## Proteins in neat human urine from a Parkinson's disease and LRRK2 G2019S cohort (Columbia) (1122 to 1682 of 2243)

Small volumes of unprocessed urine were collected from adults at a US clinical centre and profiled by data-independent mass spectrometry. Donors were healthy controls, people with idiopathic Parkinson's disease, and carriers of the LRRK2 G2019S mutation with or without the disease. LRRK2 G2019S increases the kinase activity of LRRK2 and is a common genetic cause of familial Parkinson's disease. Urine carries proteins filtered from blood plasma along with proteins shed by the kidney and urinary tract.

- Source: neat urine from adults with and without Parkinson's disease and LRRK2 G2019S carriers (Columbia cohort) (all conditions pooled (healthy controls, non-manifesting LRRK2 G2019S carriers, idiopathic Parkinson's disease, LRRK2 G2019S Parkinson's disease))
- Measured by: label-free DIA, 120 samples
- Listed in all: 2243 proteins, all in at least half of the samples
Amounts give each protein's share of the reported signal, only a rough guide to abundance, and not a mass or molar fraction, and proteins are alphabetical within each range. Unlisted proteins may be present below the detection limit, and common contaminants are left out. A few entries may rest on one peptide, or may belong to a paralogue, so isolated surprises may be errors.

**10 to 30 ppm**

| gene | description |
| --- | --- |
| ACAA2 | 3-ketoacyl-CoA thiolase, mitochondrial |
| ACADM | Medium-chain specific acyl-CoA dehydrogenase, mitochondrial |
| ACE2 | Angiotensin-converting enzyme 2 |
| ACTR2 | Actin-related protein 2 |
| ACTR3 | Actin-related protein 3 |
| ACVR1 | Activin receptor type-1 |
| ACY3 | N-acyl-aromatic-L-amino acid amidohydrolase (carboxylate-forming) |
| ADAMDEC1 | ADAM DEC1 |
| ADAMTS17 | A disintegrin and metalloproteinase with thrombospondin motifs 17 |
| ADGRE5 | Adhesion G protein-coupled receptor E5 |
| ADGRG2 | Adhesion G-protein coupled receptor G2 |
| ADGRG6 | Adhesion G-protein coupled receptor G6 |
| ADGRL2 | Adhesion G protein-coupled receptor L2 |
| ADRM1 | Proteasomal ubiquitin receptor ADRM1 |
| AEBP1 | Adipocyte enhancer-binding protein 1 |
| AGA | N(4)-(beta-N-acetylglucosaminyl)-L-asparaginase |
| AHNAK2 | Protein AHNAK2 |
| AIF1L | Allograft inflammatory factor 1-like |
| AK1 | Adenylate kinase isoenzyme 1 |
| AKAP9 | A-kinase anchor protein 9 |
| AKR1B10 | Aldo-keto reductase family 1 member B10 |
| AKR1C3 | Aldo-keto reductase family 1 member C3 |
| AKR7A3 | Aldo-keto reductase family 7 member A3 |
| ALAD | Delta-aminolevulinic acid dehydratase |
| ALCAM | CD166 antigen |
| ALDH1A3 | Retinaldehyde dehydrogenase 3 |
| ALDH6A1 | Methylmalonate-semialdehyde/malonate-semialdehyde dehydrogenase [acylating], mitochondrial |
| ALDH7A1 | Alpha-aminoadipic semialdehyde dehydrogenase |
| ALPL | Alkaline phosphatase, tissue-nonspecific isozyme |
| AMN | Protein amnionless |
| ANGPTL1 | Angiopoietin-related protein 1 |
| ANGPTL6 | Angiopoietin-related protein 6 |
| ANXA7 | Annexin A7 |
| AOX1 | Aldehyde oxidase |
| APEH | Acylamino-acid-releasing enzyme |
| APLP1 | Amyloid beta precursor like protein 1 |
| APOF | Apolipoprotein F |
| ARF3/ARF1 | ADP-ribosylation factor 3 |
| ARF4 | ADP-ribosylation factor 4 |
| ARG1 | Arginase-1 |
| ARHGDIB | Rho GDP-dissociation inhibitor 2 |
| ARHGEF10L | Rho guanine nucleotide exchange factor 10-like protein |
| ARL15 | ADP-ribosylation factor-like protein 15 |
| ARL3 | ADP-ribosylation factor-like protein 3 |
| ARMC5 | Armadillo repeat-containing protein 5 |
| ARMH4 | Armadillo-like helical domain-containing protein 4 |
| ARPC1A | Actin-related protein 2/3 complex subunit 1A |
| ARPC2 | Actin-related protein 2/3 complex subunit 2 |
| ARPC3 | Actin-related protein 2/3 complex subunit 3 |
| ARSF | Arylsulfatase F |
| ASPDH | Aspartate dehydrogenase domain-containing protein |
| ATF6B | Cyclic AMP-dependent transcription factor ATF-6 beta |
| ATP5F1B | ATP synthase F(1) complex subunit beta, mitochondrial |
| ATP6V0A1 | V-type proton ATPase 116 kDa subunit a 1 |
| ATP6V0A4 | V-type proton ATPase 116 kDa subunit a 4 |
| ATP6V0D1 | V-type proton ATPase subunit d 1 |
| ATP6V1B1 | V-type proton ATPase subunit B, kidney isoform |
| ATP6V1E1 | V-type proton ATPase subunit E 1 |
| ATP6V1F | V-type proton ATPase subunit F |
| ATP6V1G1 | V-type proton ATPase subunit G 1 |
| ATP6V1H | V-type proton ATPase subunit H |
| AZU1 | Azurocidin |
| BAIAP2 | BAR/IMD domain-containing adapter protein 2 |
| BID | BH3-interacting domain death agonist |
| BLTP2 | Bridge-like lipid transfer protein family member 2 |
| BLVRA | Biliverdin reductase A |
| BOC | Brother of CDO |
| BPNT2 | Golgi-resident adenosine 3',5'-bisphosphate 3'-phosphatase |
| BST1 | ADP-ribosyl cyclase/cyclic ADP-ribose hydrolase 2 |
| BST2 | Bone marrow stromal antigen 2 |
| C16orf89 | UPF0764 protein C16orf89 |
| C1orf159 | Uncharacterized protein C1orf159 |
| C1R | Complement C1r subcomponent |
| C2 | Complement C2 |
| C5 | Complement C5 |
| C8A | Complement component C8 alpha chain |
| C8G | Complement component C8 gamma chain |
| CA12 | Carbonic anhydrase 12 |
| CA4 | Carbonic anhydrase 4 |
| CAB39 | Calcium-binding protein 39 |
| CACNA1H | Voltage-dependent T-type calcium channel subunit alpha-1H |
| CACNA2D1 | Voltage-dependent calcium channel subunit alpha-2/delta-1 |
| CAP1 | Adenylyl cyclase-associated protein 1 |
| CAPN1 | Calpain-1 catalytic subunit |
| CAPN2 | Calpain-2 catalytic subunit |
| CAPNS1 | Calpain small subunit 1 |
| CAPZA1 | F-actin-capping protein subunit alpha-1 |
| CAPZA2 | F-actin-capping protein subunit alpha-2 |
| CAPZB | F-actin-capping protein subunit beta |
| CCL15 | C-C motif chemokine 15 |
| CCN1 | CCN family member 1 |
| CCN4 | CCN family member 4 |
| CCT4 | T-complex protein 1 subunit delta |
| CCT6A | T-complex protein 1 subunit zeta |
| CCT8 | T-complex protein 1 subunit theta |
| CD151 | CD151 antigen |
| CD163 | Scavenger receptor cysteine-rich type 1 protein M130 |
| CD163L1 | Scavenger receptor cysteine-rich type 1 protein M160 |
| CD200 | OX-2 membrane glycoprotein |
| CD2AP | CD2-associated protein |
| CD300LF | CMRF35-like molecule 1 |
| CD40 | Tumor necrosis factor receptor superfamily member 5 |
| CD83 | CD83 antigen |
| CD93 | Complement component C1q receptor |
| CD99L2 | CD99 antigen-like protein 2 |
| CDH8 | Cadherin-8 |
| CEACAM1 | Cell adhesion molecule CEACAM1 |
| CFHR2 | Complement factor H-related protein 2 |
| CHCHD2P9/CHCHD2 | Putative coiled-coil-helix-coiled-coil-helix domain-containing protein CHCHD2P9, mitochondrial |
| CHCHD3 | MICOS complex subunit MIC19 |
| CHGB | Secretogranin-1 |
| CHI3L1 | Chitinase-3-like protein 1 |
| CLEC5A | C-type lectin domain family 5 member A |
| CLPS | Colipase |
| CLSTN3 | Calsyntenin-3 |
| CLTRN | Collectrin |
| CMPK1 | UMP-CMP kinase |
| CNDP1 | Beta-Ala-His dipeptidase |
| CNNM3 | Metal transporter CNNM3 |
| COL4A1 | Collagen alpha-1(IV) chain |
| COL4A6 | Collagen alpha-6(IV) chain |
| COL7A1 | Collagen alpha-1(VII) chain |
| COMT | Catechol O-methyltransferase |
| COPB2 | Coatomer subunit beta' |
| CORO1A | Coronin-1A |
| CPB2 | Carboxypeptidase B2 |
| CPNE3 | Copine-3 |
| CPXM1 | Probable carboxypeptidase X1 |
| CR1 | Complement receptor type 1 |
| CRABP2 | Cellular retinoic acid-binding protein 2 |
| CRB2 | Protein crumbs homolog 2 |
| CRIM1 | Cysteine-rich motor neuron 1 protein |
| CRIP2 | Cysteine-rich protein 2 |
| CRISPLD2 | Cysteine-rich secretory protein LCCL domain-containing 2 |
| CRK | Adapter molecule crk |
| CRTAC1 | Cartilage acidic protein 1 |
| CRYM | Ketimine reductase mu-crystallin |
| CSF1R | Macrophage colony-stimulating factor 1 receptor |
| CST2 | Cystatin-SA |
| CTSF | Cathepsin F |
| CTSO | Cathepsin O |
| CTSS | Cathepsin S |
| CXADR | Coxsackievirus and adenovirus receptor |
| CYCS | Cytochrome c |
| CZIB | CXXC motif containing zinc binding protein |
| DBNL | Drebrin-like protein |
| DCBLD1 | Discoidin, CUB and LCCL domain-containing protein 1 |
| DCBLD2 | Discoidin, CUB and LCCL domain-containing protein 2 |
| DIRAS2 | GTP-binding protein Di-Ras2 |
| DMBT1 | Scavenger receptor cysteine-rich domain-containing protein DMBT1 |
| DST | Dystonin |
| DSTN | Destrin |
| DYNLL1 | Dynein light chain 1, cytoplasmic |
| EFNA4 | Ephrin-A4 |
| EFNA5 | Ephrin-A5 |
| EGFR | Epidermal growth factor receptor |
| EHD1 | EH domain-containing protein 1 |
| EHD4 | EH domain-containing protein 4 |
| ELFN1 | Protein ELFN1 |
| EMC10 | ER membrane protein complex subunit 10 |
| ENPP2 | Autotaxin |
| ENPP6 | Glycerophosphocholine cholinephosphodiesterase ENPP6 |
| ENPP7 | Ectonucleotide pyrophosphatase/phosphodiesterase family member 7 |
| EPDR1 | Mammalian ependymin-related protein 1 |
| EPHA10 | Ephrin type-A receptor 10 |
| EPHA2 | Ephrin type-A receptor 2 |
| EPHA4 | Ephrin type-A receptor 4 |
| EPHX2 | Bifunctional epoxide hydrolase 2 |
| EPS8 | Epidermal growth factor receptor kinase substrate 8 |
| ERMAP | Erythroid membrane-associated protein |
| ERN1 | Serine/threonine-protein kinase/endoribonuclease IRE1 |
| EXTL2 | Exostosin-like 2 |
| F2R | Proteinase-activated receptor 1 |
| F9 | Coagulation factor IX |
| FABP4 | Fatty acid-binding protein, adipocyte |
| FAT4 | Protocadherin Fat 4 |
| FBN2 | Fibrillin-2 |
| FCER2 | Low affinity immunoglobulin epsilon Fc receptor |
| FDPS | Farnesyl pyrophosphate synthase |
| FLOT1 | Flotillin-1 |
| FLRT3 | Leucine-rich repeat transmembrane protein FLRT3 |
| FOLR2 | Folate receptor beta |
| FRZB | Secreted frizzled-related protein 3 |
| FSTL1 | Follistatin-related protein 1 |
| FTCD | Formimidoyltransferase-cyclodeaminase |
| FTL | Ferritin light chain |
| FURIN | Furin |
| FZD1 | Frizzled-1 |
| GALC | Galactocerebrosidase |
| GALNT1 | Polypeptide N-acetylgalactosaminyltransferase 1 |
| GALNT18 | Polypeptide N-acetylgalactosaminyltransferase 18 |
| GALNT7 | N-acetylgalactosaminyltransferase 7 |
| GATM | Glycine amidinotransferase, mitochondrial |
| GCA | Grancalcin |
| GDA | Guanine deaminase |
| GDF15 | Growth/differentiation factor 15 |
| GK | Glycerol kinase |
| GLUL | Glutamine synthetase |
| GNAQ | Guanine nucleotide-binding protein G(q) subunit alpha |
| GNAS | Guanine nucleotide-binding protein G(s) subunit alpha isoforms short |
| GNG12 | Guanine nucleotide-binding protein G(I)/G(S)/G(O) subunit gamma-12 |
| GNG5 | Guanine nucleotide-binding protein G(I)/G(S)/G(O) subunit gamma-5 |
| GNPDA1 | Glucosamine-6-phosphate deaminase 1 |
| GNPTG | N-acetylglucosamine-1-phosphotransferase subunit gamma |
| GP5 | Platelet glycoprotein V |
| GPT | Alanine aminotransferase 1 |
| GPX1 | Glutathione peroxidase 1 |
| GPX4 | Phospholipid hydroperoxide glutathione peroxidase GPX4 |
| GRHPR | Glyoxylate reductase/hydroxypyruvate reductase |
| GSR | Glutathione reductase, mitochondrial |
| GSTM1 | Glutathione S-transferase Mu 1 |
| GSTT1 | Glutathione S-transferase theta-1 |
| GUCA2B | Guanylate cyclase activator 2B |
| H1-2 | Histone H1.2 |
| H1-5 | Histone H1.5 |
| HAAO | 3-hydroxyanthranilate 3,4-dioxygenase |
| HAGH | Hydroxyacylglutathione hydrolase, mitochondrial |
| HDLBP | Vigilin |
| HEBP1 | Heme-binding protein 1 |
| HEPACAM2 | HEPACAM family member 2 |
| HGD | Homogentisate 1,2-dioxygenase |
| HLA-DMB | HLA class II histocompatibility antigen, DM beta chain |
| HLA-DRB1 | HLA class II histocompatibility antigen, DRB1 beta chain |
| HMGA1 | High mobility group protein HMG-I/HMG-Y |
| HMGB2 | High mobility group protein B2 |
| HMGN2 | Non-histone chromosomal protein HMG-17 |
| HNMT | Histamine N-methyltransferase |
| HPD | 4-hydroxyphenylpyruvate dioxygenase |
| HPGD | 15-hydroxyprostaglandin dehydrogenase [NAD(+)] |
| HPN | Serine protease hepsin |
| HSP90B1 | Endoplasmin |
| HSPA2 | Heat shock-related 70 kDa protein 2 |
| HSPE1 | 10 kDa heat shock protein, mitochondrial |
| HTRA1 | Serine protease HTRA1 |
| HUWE1 | E3 ubiquitin-protein ligase HUWE1 |
| IDUA | Alpha-L-iduronidase |
| IFNAR1 | Interferon alpha/beta receptor 1 |
| IGDCC4 | Immunoglobulin superfamily DCC subclass member 4 |
| IGFBP4 | Insulin-like growth factor-binding protein 4 |
| IGHV2-70 | Immunoglobulin heavy variable 2-70 |
| IGHV3-15 | Immunoglobulin heavy variable 3-15 |
| IGHV3-43 | Immunoglobulin heavy variable 3-43 |
| IGHV3-64 | Immunoglobulin heavy variable 3-64 |
| IGHV4-28 | Immunoglobulin heavy variable 4-28 |
| IGKV1-17 | Immunoglobulin kappa variable 1-17 |
| IGLV2-23 | Immunoglobulin lambda variable 2-23 |
| IGLV4-60 | Immunoglobulin lambda variable 4-60 |
| IL1R1 | Interleukin-1 receptor type 1 |
| IL2RB | Interleukin-2 receptor subunit beta |
| IL6R | Interleukin-6 receptor subunit alpha |
| INHBB | Inhibin beta B chain |
| INHBC | Inhibin beta C chain |
| IQGAP1 | Ras GTPase-activating-like protein IQGAP1 |
| ITLN1 | Intelectin-1 |
| ITM2B | Integral membrane protein 2B |
| IVL | Involucrin |
| JAML | Junctional adhesion molecule-like |
| JMJD8 | JmjC domain-containing protein 8 |
| KAZALD1 | Kazal-type serine protease inhibitor domain-containing protein 1 |
| KCNE3 | Potassium voltage-gated channel subfamily E member 3 |
| KHSRP | Far upstream element-binding protein 2 |
| KIT | Mast/stem cell growth factor receptor Kit |
| KLK11 | Kallikrein-11 |
| KLRD1 | Natural killer cells antigen CD94 |
| KPNB1 | Importin subunit beta-1 |
| KRAS | GTPase KRas |
| KREMEN1 | Kremen protein 1 |
| KRT19 | Keratin, type I cytoskeletal 19 |
| KRT8 | Keratin, type II cytoskeletal 8 |
| LAMA5 | Laminin subunit alpha-5 |
| LAMP3 | Lysosome-associated membrane glycoprotein 3 |
| LAP3 | Cytosol aminopeptidase |
| LBP | Lipopolysaccharide-binding protein |
| LDLR | Low-density lipoprotein receptor |
| LDLRAD3 | Low-density lipoprotein receptor class A domain-containing protein 3 |
| LGALS1 | Galectin-1 |
| LGALS7 | Galectin-7 |
| LHPP | Phospholysine phosphohistidine inorganic pyrophosphate phosphatase |
| LIFR | Leukemia inhibitory factor receptor |
| LILRA6 | Leukocyte immunoglobulin-like receptor subfamily A member 6 |
| LILRB1 | Leukocyte immunoglobulin-like receptor subfamily B member 1 |
| LIPA | Lysosomal acid lipase/cholesteryl ester hydrolase |
| LMNA | Prelamin-A/C |
| LMTK3 | Serine/threonine-protein kinase LMTK3 |
| LPL | Lipoprotein lipase |
| LRP1 | Prolow-density lipoprotein receptor-related protein 1 |
| LSR | Lipolysis-stimulated lipoprotein receptor |
| LTA4H | Leukotriene A-4 hydrolase |
| LYPD1 | Ly6/PLAUR domain-containing protein 1 |
| LYSMD3 | LysM and putative peptidoglycan-binding domain-containing protein 3 |
| MAG | Myelin-associated glycoprotein |
| MAN1C1 | Mannosyl-oligosaccharide 1,2-alpha-mannosidase IC |
| MAN2A1 | Alpha-mannosidase 2 |
| MAN2B1 | Lysosomal alpha-mannosidase |
| MANEA | Glycoprotein endo-alpha-1,2-mannosidase |
| MANSC1 | MANSC domain-containing protein 1 |
| MARCKS | Myristoylated alanine-rich C-kinase substrate |
| MASP1 | Mannan-binding lectin serine protease 1 |
| MDH2 | Malate dehydrogenase, mitochondrial |
| MEGF9 | Multiple epidermal growth factor-like domains protein 9 |
| MERTK | Tyrosine-protein kinase Mer |
| MGAT1 | Alpha-1,3-mannosyl-glycoprotein 2-beta-N-acetylglucosaminyltransferase |
| MGAT5 | Alpha-1,6-mannosylglycoprotein 6-beta-N-acetylglucosaminyltransferase A |
| MILR1 | Allergin-1 |
| MINPP1 | Multiple inositol polyphosphate phosphatase 1 |
| MIOX | Inositol oxygenase |
| MITD1 | MIT domain-containing protein 1 |
| MLEC | Malectin |
| MMP24OS | Protein MMP24OS |
| MPO | Myeloperoxidase |
| MRC2 | C-type mannose receptor 2 |
| MSRA | Mitochondrial peptide methionine sulfoxide reductase |
| MST1 | Hepatocyte growth factor-like protein |
| MT1H | Metallothionein-1H |
| MTHFD1 | C-1-tetrahydrofolate synthase, cytoplasmic |
| MTPN | Myotrophin |
| MTREX | Exosome RNA helicase MTR4 |
| MUC5B | Mucin-5B |
| MUC6 | Mucin-6 |
| MVB12A | Multivesicular body subunit 12A |
| MVP | Major vault protein |
| MXRA5 | Matrix-remodeling-associated protein 5 |
| MYH9 | Myosin-9 |
| MYL12B/MYL12A | Myosin regulatory light chain 12B |
| MYL9 | Myosin regulatory light polypeptide 9 |
| MYO1C | Unconventional myosin-Ic |
| MYRF | Myelin regulatory factor |
| MZB1 | Marginal zone B- and B1-cell-specific protein |
| NAPA | Alpha-soluble NSF attachment protein |
| NCAM2 | Neural cell adhesion molecule 2 |
| NCCRP1 | F-box only protein 50 |
| NDRG1 | Protein NDRG1 |
| NDRG2 | Protein NDRG2 |
| NEDD8 | Ubiquitin-like protein NEDD8 |
| NFASC | Neurofascin |
| NIBAN1 | Protein Niban 1 |
| NID2 | Nidogen-2 |
| NIT2 | Omega-amidase NIT2 |
| NME1 | Nucleoside diphosphate kinase A |
| NPHS2 | Podocin |
| NPR3 | Atrial natriuretic peptide receptor 3 |
| NQO1 | NAD(P)H dehydrogenase [quinone] 1 |
| NQO2 | Ribosyldihydronicotinamide dehydrogenase [quinone] |
| NRP1 | Neuropilin-1 |
| NRXN3 | Neurexin-3 |
| OCC1 | Overexpressed in colon carcinoma 1 protein |
| OGN | Mimecan |
| OIT3 | Oncoprotein-induced transcript 3 protein |
| OMD | Osteomodulin |
| OSMR | Oncostatin-M-specific receptor subunit beta |
| OTUB1 | Ubiquitin thioesterase OTUB1 |
| OXSR1 | Serine/threonine-protein kinase OSR1 |
| P4HB | Protein disulfide-isomerase |
| PACSIN2 | Protein kinase C and casein kinase substrate in neurons protein 2 |
| PAH | Phenylalanine-4-hydroxylase |
| PAPLN | Papilin |
| PARD6B | Partitioning defective 6 homolog beta |
| PCBP1 | Poly(rC)-binding protein 1 |
| PCBP2 | Poly(rC)-binding protein 2 |
| PCDHA11 | Protocadherin alpha-11 |
| PCDHB8/PCDHB13 | Protocadherin beta-8 |
| PCYOX1 | Prenylcysteine oxidase 1 |
| PDCD10 | Programmed cell death protein 10 |
| PDIA3 | Protein disulfide-isomerase A3 |
| PDXK | Pyridoxal kinase |
| PEF1 | Peflin |
| PFKL | ATP-dependent 6-phosphofructokinase, liver type |
| PGM1 | Phosphoglucomutase-1 |
| PGRMC1 | Membrane-associated progesterone receptor component 1 |
| PHGDH | D-3-phosphoglycerate dehydrogenase |
| PI3 | Elafin |
| PI4K2A | Phosphatidylinositol 4-kinase type 2-alpha |
| PKD1 | Polycystin-1 |
| PKLR | Pyruvate kinase PKLR |
| PLEKHB1 | Pleckstrin homology domain-containing family B member 1 |
| PLOD3 | Multifunctional procollagen lysine hydroxylase and glycosyltransferase LH3 |
| PLS3 | Plastin-3 |
| PLXDC1 | Plexin domain-containing protein 1 |
| PLXNB2 | Plexin-B2 |
| PLXND1 | Plexin-D1 |
| PNP | Purine nucleoside phosphorylase |
| PPP1CA | Serine/threonine-protein phosphatase PP1-alpha catalytic subunit |
| PPP2R5A | Serine/threonine-protein phosphatase 2A 56 kDa regulatory subunit alpha isoform |
| PRDX3 | Thioredoxin-dependent peroxide reductase, mitochondrial |
| PRKCSH | Glucosidase 2 subunit beta |
| PRSS27 | Serine protease 27 |
| PRTN3 | Myeloblastin |
| PSAT1 | Phosphoserine aminotransferase |
| PSMA1 | Proteasome subunit alpha type-1 |
| PSMA3 | Proteasome subunit alpha type-3 |
| PSMA5 | Proteasome subunit alpha type-5 |
| PSMA6 | Proteasome subunit alpha type-6 |
| PSMA7 | Proteasome subunit alpha type-7 |
| PSMB1 | Proteasome subunit beta type-1 |
| PSMB2 | Proteasome subunit beta type-2 |
| PSMB4 | Proteasome subunit beta type-4 |
| PSMB6 | Proteasome subunit beta type-6 |
| PTER | N-acetyltaurine hydrolase |
| PTGFRN | Prostaglandin F2 receptor negative regulator |
| PTGR2 | Prostaglandin reductase 2 |
| PTPRD | Receptor-type tyrosine-protein phosphatase delta |
| PTPRF | Receptor-type tyrosine-protein phosphatase F |
| PTPRK | Receptor-type tyrosine-protein phosphatase kappa |
| PTPRM | Receptor-type tyrosine-protein phosphatase mu |
| PVALB | Parvalbumin alpha |
| PVRIG | Transmembrane protein PVRIG |
| PXDN | Peroxidasin homolog |
| QDPR | Dihydropteridine reductase |
| RAB14 | Ras-related protein Rab-14 |
| RAB1A | Ras-related protein Rab-1A |
| RAB27B | Ras-related protein Rab-27B |
| RAB29 | Ras-related protein Rab-7L1 |
| RAB2A | Ras-related protein Rab-2A |
| RAB4A | Ras-related protein Rab-4A |
| RAB4B | Ras-related protein Rab-4B |
| RAB5A | Ras-related protein Rab-5A |
| RAB8A | Ras-related protein Rab-8A |
| RAB8B | Ras-related protein Rab-8B |
| RAD23B | UV excision repair protein RAD23 homolog B |
| RALA | Ras-related protein Ral-A |
| RAMP3 | Receptor activity-modifying protein 3 |
| RAN | GTP-binding nuclear protein Ran |
| RBBP9 | Serine hydrolase RBBP9 |
| RBP1 | Retinol-binding protein 1 |
| RENBP | N-acylglucosamine 2-epimerase |
| RHOC | Rho-related GTP-binding protein RhoC |
| RNASE3 | Eosinophil cationic protein |
| RNASE7 | Ribonuclease 7 |
| RNF128 | E3 ubiquitin-protein ligase RNF128 |
| RNPEP | Aminopeptidase B |
| RPL3L | Ribosomal protein uL3-like |
| RPL8 | Large ribosomal subunit protein uL2 |
| RPLP2 | Large ribosomal subunit protein P2 |
| RTN4R | Reticulon-4 receptor |
| S100A12 | Protein S100-A12 |
| S100A13 | Protein S100-A13 |
| S100A16 | Protein S100-A16 |
| SCARB2 | Lysosome membrane protein 2 |
| SCGB1D2 | Secretoglobin family 1D member 2 |
| SCIN | Scinderin |
| SCN1B | Sodium channel regulatory subunit beta-1 |
| SCRN2 | Secernin-2 |
| SCUBE1 | Signal peptide, CUB and EGF-like domain-containing protein 1 |
| SEMA4B | Semaphorin-4B |
| SEMA7A | Semaphorin-7A |
| SERPINB6 | Serpin B6 |
| SFN | 14-3-3 protein sigma |
| SFRP1 | Secreted frizzled-related protein 1 |
| SH3GL1 | Endophilin-A2 |
| SHISA6 | Protein shisa-6 |
| SIGLEC1 | Sialoadhesin |
| SIRPB2 | Signal-regulatory protein beta-2 |
| SKP1 | S-phase kinase-associated protein 1 |
| SLAMF1 | Signaling lymphocytic activation molecule |
| SLC10A3 | P3 protein |
| SLC12A2 | Solute carrier family 12 member 2 |
| SLC13A2 | Solute carrier family 13 member 2 |
| SLC22A2 | Solute carrier family 22 member 2 |
| SLC22A6 | Solute carrier family 22 member 6 |
| SLC23A1 | Solute carrier family 23 member 1 |
| SLC25A3 | Solute carrier family 25 member 3 |
| SLC26A4 | Pendrin |
| SLC36A2 | Proton-coupled amino acid transporter 2 |
| SLC38A10 | Solute carrier family 38 member 10 |
| SLC39A5 | Zinc transporter ZIP5 |
| SLC3A1 | Amino acid transporter heavy chain SLC3A1 |
| SLC44A2 | Choline transporter-like protein 2 |
| SLC44A4 | Choline transporter-like protein 4 |
| SLC5A12 | Sodium-coupled monocarboxylate transporter 2 |
| SLC5A2 | Sodium/glucose cotransporter 2 |
| SLPI | Antileukoproteinase |
| SMIM24 | Small integral membrane protein 24 |
| SMIM5 | Small integral membrane protein 5 |
| SMPD1 | Sphingomyelin phosphodiesterase |
| SMPDL3A | Cyclic GMP-AMP phosphodiesterase SMPDL3A |
| SMPDL3B | Acid sphingomyelinase-like phosphodiesterase 3b |
| SNED1 | Sushi, nidogen and EGF-like domain-containing protein 1 |
| SNX18 | Sorting nexin-18 |
| SPARC | SPARC |
| SPOCK1 | Testican-1 |
| SPOCK2 | Testican-2 |
| SPP2 | Secreted phosphoprotein 24 |
| SSC5D | Soluble scavenger receptor cysteine-rich domain-containing protein SSC5D |
| ST13 | Hsc70-interacting protein |
| ST14 | Suppressor of tumorigenicity 14 protein |
| ST3GAL6 | Type 2 lactosamine alpha-2,3-sialyltransferase |
| ST6GAL1 | Beta-galactoside alpha-2,6-sialyltransferase 1 |
| STAB1 | Stabilin-1 |
| STC1 | Stanniocalcin-1 |
| STK24 | Serine/threonine-protein kinase 24 |
| STMN1 | Stathmin |
| STX3 | Syntaxin-3 |
| STX7 | Syntaxin-7 |
| STXBP2 | Syntaxin-binding protein 2 |
| SULT1A1 | Sulfotransferase 1A1 |
| SUMO2 | Small ubiquitin-related modifier 2 |
| TAC3 | Tachykinin-3 |
| TACSTD2 | Tumor-associated calcium signal transducer 2 |
| TAF10 | Transcription initiation factor TFIID subunit 10 |
| TAGLN2 | Transgelin-2 |
| TALDO1 | Transaldolase |
| TAOK1 | Serine/threonine-protein kinase TAO1 |
| TBCA | Tubulin-specific chaperone A |
| TFIP11 | Tuftelin-interacting protein 11 |
| TFPI | Tissue factor pathway inhibitor |
| TFPI2 | Tissue factor pathway inhibitor 2 |
| TGOLN2 | Trans-Golgi network integral membrane protein 2 |
| THBS2 | Thrombospondin-2 |
| TINAG | Tubulointerstitial nephritis antigen |
| TKT | Transketolase |
| TLN1 | Talin-1 |
| TM7SF3 | Transmembrane 7 superfamily member 3 |
| TMED1 | Transmembrane emp24 domain-containing protein 1 |
| TMED9 | Transmembrane emp24 domain-containing protein 9 |
| TMEM192 | Transmembrane protein 192 |
| TMEM25 | Transmembrane protein 25 |
| TMEM273 | Transmembrane protein 273 |
| TMPRSS13 | Transmembrane protease serine 13 |
| TMT1A | Thiol S-methyltransferase TMT1A |
| TNFRSF10C | Tumor necrosis factor receptor superfamily member 10C |
| TNFRSF17 | Tumor necrosis factor receptor superfamily member 17 |
| TOLLIP | Toll-interacting protein |
| TOM1L1 | TOM1-like protein 1 |
| TOMM70 | Mitochondrial import receptor subunit TOM70 |
| TOR1AIP2 | Torsin-1A-interacting protein 2 |
| TPD52L2 | Tumor protein D54 |
| TPM3 | Tropomyosin alpha-3 chain |
| TPM4 | Tropomyosin alpha-4 chain |
| TPMT | Thiopurine S-methyltransferase |
| TPST2 | Protein-tyrosine sulfotransferase 2 |
| TRHDE | Thyrotropin-releasing hormone-degrading ectoenzyme |
| TUBB | Tubulin beta chain |
| TUBB2A | Tubulin beta-2A chain |
| TXNL1 | Thioredoxin-like protein 1 |
| UBA1 | Ubiquitin-like modifier-activating enzyme 1 |
| UBE2N | Ubiquitin-conjugating enzyme E2 N |
| UBE2V1 | Ubiquitin-conjugating enzyme E2 variant 1 |
| UBL3 | Ubiquitin-like protein 3 |
| UBQLN2 | Ubiquilin-2 |
| UEVLD | Ubiquitin-conjugating enzyme E2 variant 3 |
| UGP2 | UTP--glucose-1-phosphate uridylyltransferase |
| UNC5C | Netrin receptor UNC5C |
| UPK3A | Uroplakin-3a |
| VCAN | Versican core protein |
| VCL | Vinculin |
| VCP | Transitional endoplasmic reticulum ATPase |
| VDAC2 | Non-selective voltage-gated ion channel VDAC2 |
| VEGFC | Vascular endothelial growth factor C |
| VIL1 | Villin-1 |
| VIM | Vimentin |
| VIT | Vitrin |
| VPS28 | Vacuolar protein sorting-associated protein 28 homolog |
| VSIG2 | V-set and immunoglobulin domain-containing protein 2 |
| VSIR | V-type immunoglobulin domain-containing suppressor of T-cell activation |
| WAS | Actin nucleation-promoting factor WAS |
| WASL | Actin nucleation-promoting factor WASL |
| YES1 | Tyrosine-protein kinase Yes |
| YWHAH | 14-3-3 protein eta |
| YWHAQ | 14-3-3 protein theta |
| ZDHHC1 | Palmitoyltransferase ZDHHC1 |
| ZNF679/ZNF431/ZNF430 | Zinc finger protein 679 |